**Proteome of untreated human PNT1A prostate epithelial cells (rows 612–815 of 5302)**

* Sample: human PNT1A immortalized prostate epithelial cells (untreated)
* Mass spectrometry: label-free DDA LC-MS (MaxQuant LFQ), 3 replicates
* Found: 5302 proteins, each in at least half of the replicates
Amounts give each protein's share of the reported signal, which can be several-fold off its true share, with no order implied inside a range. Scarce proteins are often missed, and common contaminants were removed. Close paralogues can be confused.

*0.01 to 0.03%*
ACAT1 (Acetyl-CoA acetyltransferase, mitochondrial) [P24752]; ACIN1 (Apoptotic chromatin condensation inducer in the nucleus) [Q9UKV3]; ADH5 (Alcohol dehydrogenase class-3) [P11766]; AHSA1 (Activator of 90 kDa heat shock protein ATPase homolog 1) [O95433]; AIFM1 (Apoptosis-inducing factor 1, mitochondrial) [O95831]; AK1 (Adenylate kinase isoenzyme 1) [P00568]; AKR1A1 (Aldo-keto reductase family 1 member A1) [P14550]; ALDH1A3 (Retinaldehyde dehydrogenase 3) [P47895]; ALDH2 (Aldehyde dehydrogenase, mitochondrial) [P05091]; ALDH3A2 (Aldehyde dehydrogenase family 3 member A2) [P51648]; ALDH9A1 (4-trimethylaminobutyraldehyde dehydrogenase) [P49189]; ALYREF (THO complex subunit 4) [Q86V81]; ANP32A (Acidic leucine-rich nuclear phosphoprotein 32 family member A) [P39687]; ANP32B (Acidic leucine-rich nuclear phosphoprotein 32 family member B) [Q92688]; ANP32E (Acidic leucine-rich nuclear phosphoprotein 32 family member E) [Q9BTT0].
ANPEP (Aminopeptidase N) [P15144]; ANXA11 (Annexin A11) [P50995]; ANXA4 (Annexin A4) [P09525]; API5 (Apoptosis inhibitor 5) [Q9BZZ5]; ATIC (Bifunctional purine biosynthesis protein ATIC) [P31939]; ATP5F1C (ATP synthase F(1) complex subunit gamma, mitochondrial) [P36542]; ATP5PD (ATP synthase peripheral stalk subunit d, mitochondrial) [O75947]; B4DLN1 (Mitochondrial dicarboxylate carrier); BAG6 (Large proline-rich protein BAG6) [P46379]; BANF1 (Barrier-to-autointegration factor) [O75531]; BLVRA (Biliverdin reductase A) [P53004]; C1QBP (Complement component 1 Q subcomponent-binding protein, mitochondrial) [Q07021]; CAD (Multifunctional protein CAD) [P27708]; CAPN1 (Calpain-1 catalytic subunit) [P07384]; CAPNS1 (Calpain small subunit 1) [P04632].
CAPZB (F-actin-capping protein subunit beta) [P47756]; CBX3 (Chromobox protein homolog 3) [Q13185]; CDK1 (Cyclin-dependent kinase 1) [P06493]; CDV3 (Protein CDV3 homolog) [Q9UKY7]; CLIP1 (CAP-Gly domain-containing linker protein 1) [P30622]; COLGALT1 (Procollagen galactosyltransferase 1) [Q8NBJ5]; COPG1 (Coatomer subunit gamma-1) [Q9Y678]; COPS2 (COP9 signalosome complex subunit 2) [P61201]; COX5B (Cytochrome c oxidase subunit 5B, mitochondrial) [P10606]; CPNE3 (Copine-3) [O75131]; CSNK2A1/CSNK2A3 (Casein kinase II subunit alpha) [P68400]; CTNNB1 (Catenin beta-1) [P35222]; DBI (Acyl-CoA-binding protein) [P07108]; DBN1 (Drebrin) [Q16643]; DDX23 (Probable ATP-dependent RNA helicase DDX23) [Q9BUQ8].
DIABLO (Diablo IAP-binding mitochondrial protein) [Q9NR28]; DNM1L (Dynamin-1-like protein) [O00429]; DSP (Desmoplakin) [P15924]; DUT (Deoxyuridine 5'-triphosphate nucleotidohydrolase, mitochondrial) [P33316]; EEF1A2 (Elongation factor 1-alpha 2) [Q05639]; EEF1B2 (Elongation factor 1-beta) [P24534]; EHD4 (EH domain-containing protein 4) [Q9H223]; EIF2S2 (Eukaryotic translation initiation factor 2 subunit 2) [P20042]; EIF3E (Eukaryotic translation initiation factor 3 subunit E) [P60228]; EIF3L (Eukaryotic translation initiation factor 3 subunit L) [Q9Y262]; EIF4G2 (Eukaryotic translation initiation factor 4 gamma 2) [P78344]; EPB41L2 (Band 4.1-like protein 2) [O43491]; ERLIN2 (Erlin-2) [O94905]; ETF1 (Eukaryotic peptide chain release factor subunit 1) [P62495]; ETFA (Electron transfer flavoprotein subunit alpha, mitochondrial) [P13804].
ETFB (Electron transfer flavoprotein subunit beta) [P38117]; FDPS (Farnesyl pyrophosphate synthase) [P14324]; FLOT1 (Flotillin-1) [O75955]; FLOT2 (Flotillin-2) [Q14254]; FXR1 (RNA-binding protein FXR1) [P51114]; GLOD4 (Glyoxalase domain-containing protein 4) [Q9HC38]; GLUD1 (Glutamate dehydrogenase 1, mitochondrial) [P00367]; GNAI2 (Guanine nucleotide-binding protein G(i) subunit alpha-2) [P04899]; GNB1 (Guanine nucleotide-binding protein G(I)/G(S)/G(T) subunit beta-1) [P62873]; GOLGB1 (Golgin subfamily B member 1) [Q14789]; GSR (Glutathione reductase, mitochondrial) [P00390]; H1-10 (Histone H1.10) [Q92522]; HDAC1 (Histone deacetylase 1) [Q13547]; HMGCS1 (Hydroxymethylglutaryl-CoA synthase, cytoplasmic) [Q01581]; IDH1 (Isocitrate dehydrogenase [NADP] cytoplasmic) [O75874].
iRT-fusion-cRAP; LAMP2 (Lysosome-associated membrane glycoprotein 2) [P13473]; LMAN1 (Protein ERGIC-53) [P49257]; LMAN2 (Vesicular integral-membrane protein VIP36) [Q12907]; LRRFIP1 (Leucine-rich repeat flightless-interacting protein 1) [Q32MZ4]; LTA4H (Leukotriene A-4 hydrolase) [P09960]; MACF1 (Microtubule-actin cross-linking factor 1, isoforms 1/2/3/4/5) [Q9UPN3]; MAP2K2 (Dual specificity mitogen-activated protein kinase kinase 2) [P36507]; MAPK1 (Mitogen-activated protein kinase 1) [P28482]; MARS1 (Methionine--tRNA ligase, cytoplasmic) [P56192]; MAT2B (Methionine adenosyltransferase 2 subunit beta) [Q9NZL9]; MIF (Macrophage migration inhibitory factor) [P14174]; MOGS (Mannosyl-oligosaccharide glucosidase) [Q13724]; MRE11 (Double-strand break repair protein MRE11) [P49959]; MVP (Major vault protein) [Q14764].
MYO1B (Unconventional myosin-Ib) [O43795]; NAA15 (N-alpha-acetyltransferase 15, NatA auxiliary subunit) [Q9BXJ9]; NAPA (Alpha-soluble NSF attachment protein) [P54920]; NDUFS1 (NADH-ubiquinone oxidoreductase 75 kDa subunit, mitochondrial) [P28331]; NIBAN2 (Protein Niban 2) [Q96TA1]; NIPSNAP2 (Protein NipSnap homolog 2) [O75323]; NMT1 (Glycylpeptide N-tetradecanoyltransferase 1) [P30419]; NOP56 (Nucleolar protein 56) [O00567]; NOP58 (Nucleolar protein 58) [Q9Y2X3]; NUTF2 (Nuclear transport factor 2) [P61970]; PABPC4 (Polyadenylate-binding protein 4) [Q13310]; PAFAH1B2 (Platelet-activating factor acetylhydrolase IB subunit alpha2) [P68402]; PDCD6 (Programmed cell death protein 6) [O75340]; PDLIM5 (PDZ and LIM domain protein 5) [Q96HC4]; PDS5A (Sister chromatid cohesion protein PDS5 homolog A) [Q29RF7].
PFAS (Phosphoribosylformylglycinamidine synthase) [O15067]; PFKP (ATP-dependent 6-phosphofructokinase, platelet type) [Q01813]; POLA1 (DNA polymerase alpha catalytic subunit) [P09884]; PPM1G (Protein phosphatase 1G) [O15355]; PPP2CA (Serine/threonine-protein phosphatase 2A catalytic subunit alpha isoform) [P67775]; PRKAR1A (cAMP-dependent protein kinase type I-alpha regulatory subunit) [P10644]; PRPF6 (Pre-mRNA-processing factor 6) [O94906]; PSAT1 (Phosphoserine aminotransferase) [Q9Y617]; PSMA2 (Proteasome subunit alpha type-2) [P25787]; PSMB3 (Proteasome subunit beta type-3) [P49720]; PSMB4 (Proteasome subunit beta type-4) [P28070]; PSMC3 (26S proteasome regulatory subunit 6A) [P17980]; PSMC5 (26S proteasome regulatory subunit 8) [P62195]; PSMD1 (26S proteasome non-ATPase regulatory subunit 1) [Q99460]; PSMD13 (26S proteasome non-ATPase regulatory subunit 13) [Q9UNM6].
PSMD6 (26S proteasome non-ATPase regulatory subunit 6) [Q15008]; PSPC1 (Paraspeckle component 1) [Q8WXF1]; PTK7 (Inactive tyrosine-protein kinase 7) [Q13308]; QARS1 (Glutamine--tRNA ligase) [P47897]; RAB10 (Ras-related protein Rab-10) [P61026]; RAB11B/RAB11A (Ras-related protein Rab-11B) [Q15907]; RAB2A (Ras-related protein Rab-2A) [P61019]; RAC1 (Ras-related C3 botulinum toxin substrate 1) [P63000]; RANGAP1 (Ran GTPase-activating protein 1) [P46060]; RBM25 (RNA-binding protein 25) [P49756]; RBM39 (RNA-binding protein 39) [Q14498]; RBM8A (RNA-binding protein 8A) [Q9Y5S9]; RCC2 (Protein RCC2) [Q9P258]; RCN1 (Reticulocalbin-1) [Q15293]; RDX (Radixin) [P35241].
RFC4 (Replication factor C subunit 4) [P35249]; RNF213 (E3 ubiquitin-protein ligase RNF213) [Q63HN8]; RNPEP (Aminopeptidase B) [Q9H4A4]; RPA1 (Replication protein A 70 kDa DNA-binding subunit) [P27694]; RPL18A (Large ribosomal subunit protein eL20) [Q02543]; RPL28 (Large ribosomal subunit protein eL28) [P46779]; RPL30 (Large ribosomal subunit protein eL30) [P62888]; RPL34 (Large ribosomal subunit protein eL34) [P49207]; RPL35A (Large ribosomal subunit protein eL33) [P18077]; RPL36AL/RPL36A (Ribosomal protein eL42-like) [Q969Q0]; RPS17 (Small ribosomal subunit protein eS17) [P08708]; RPS23 (Small ribosomal subunit protein uS12) [P62266]; RPS28 (Small ribosomal subunit protein eS28) [P62857]; RPS5 (Small ribosomal subunit protein uS7) [P46782]; RRM2 (Ribonucleoside-diphosphate reductase subunit M2) [P31350].
RSL1D1 (Ribosomal L1 domain-containing protein 1) [O76021]; RTN4 (Reticulon-4) [Q9NQC3]; S100A11 (Protein S100-A11) [P31949]; SBDS (Ribosome maturation protein SBDS) [Q9Y3A5]; SCP2 (Sterol carrier protein 2) [P22307]; SEC22B (Vesicle-trafficking protein SEC22b) [O75396]; SEC23A (Protein transport protein Sec23A) [Q15436]; SERPINB6 (Serpin B6) [P35237]; SF1 (Splicing factor 1) [Q15637]; SF3A3 (Splicing factor 3A subunit 3) [Q12874]; SFXN1 (Sideroflexin-1) [Q9H9B4]; SLC25A1 (Tricarboxylate transport protein, mitochondrial) [P53007]; SLC25A11 (Mitochondrial 2-oxoglutarate/malate carrier protein) [Q02978]; SLC25A13 (Electrogenic aspartate/glutamate antiporter SLC25A13, mitochondrial) [Q9UJS0]; SLIRP (SRA stem-loop-interacting RNA-binding protein, mitochondrial) [Q9GZT3].
SMC2 (Structural maintenance of chromosomes protein 2) [O95347]; SMC4 (Structural maintenance of chromosomes protein 4) [Q9NTJ3]; SMCHD1 (Structural maintenance of chromosomes flexible hinge domain-containing protein 1) [A6NHR9]; SNRPD1 (Small nuclear ribonucleoprotein Sm D1) [P62314]; SNX1 (Sorting nexin-1) [Q13596]; SNX2 (Sorting nexin-2) [O60749]; SOD1 (Superoxide dismutase [Cu-Zn]) [P00441]; SRP68 (Signal recognition particle subunit SRP68) [Q9UHB9]; SRRT (Serrate RNA effector molecule homolog) [Q9BXP5]; SRSF2 (Serine/arginine-rich splicing factor 2) [Q01130]; SSBP1 (Single-stranded DNA-binding protein, mitochondrial) [Q04837]; SUN2 (SUN domain-containing protein 2) [Q9UH99]; TARDBP (TAR DNA-binding protein 43) [Q13148]; TCEA1 (Transcription elongation factor A protein 1) [P23193]; TCERG1 (Transcription elongation regulator 1) [O14776].
TCOF1 (Treacle protein) [Q13428]; TGM2 (Protein-glutamine gamma-glutamyltransferase 2) [P21980]; THY1 (Thy-1 membrane glycoprotein) [P04216]; TMED9 (Transmembrane emp24 domain-containing protein 9) [Q9BVK6]; TNPO1 (Transportin-1) [Q92973]; TNS3 (Tensin-3) [Q68CZ2]; TOMM70 (Mitochondrial import receptor subunit TOM70) [O94826]; TOP1 (DNA topoisomerase 1) [P11387]; TOP2B (DNA topoisomerase 2-beta) [Q02880]; TRIM25 (E3 ubiquitin/ISG15 ligase TRIM25) [Q14258]; UBA2 (SUMO-activating enzyme subunit 2) [Q9UBT2]; UBA6 (Ubiquitin-like modifier-activating enzyme 6) [A0AVT1]; UGP2 (UTP--glucose-1-phosphate uridylyltransferase) [Q16851]; UHRF1 (E3 ubiquitin-protein ligase UHRF1) [Q96T88]; USP7 (Ubiquitin carboxyl-terminal hydrolase 7) [Q93009].
VAPA (Vesicle-associated membrane protein-associated protein A) [Q9P0L0]; VAPB (Vesicle-associated membrane protein-associated protein B/C) [O95292]; VAT1 (Synaptic vesicle membrane protein VAT-1 homolog) [Q99536]; VPS35 (Vacuolar protein sorting-associated protein 35) [Q96QK1]; XPO7 (Exportin-7) [Q9UIA9]; XRN2 (5'-3' exoribonuclease 2) [Q9H0D6]; YARS1 (Tyrosine--tRNA ligase, cytoplasmic) [P54577]; ZFR (Zinc finger RNA-binding protein) [Q96KR1]; ZYX (Zyxin) [Q15942].